== Muscleblind-like protein 1 (Mbnl1) in Cricetulus griseus ==

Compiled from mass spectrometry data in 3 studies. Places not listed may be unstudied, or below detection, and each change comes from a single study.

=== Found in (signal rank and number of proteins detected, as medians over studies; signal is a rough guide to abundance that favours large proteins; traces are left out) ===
CHO cells | rank 470 of 1100 (1 study)
CHO-K1GS cells | rank 1600 of 4700 (1 study)
CHO-K1 cells | rank 2800 of 5500 (1 study)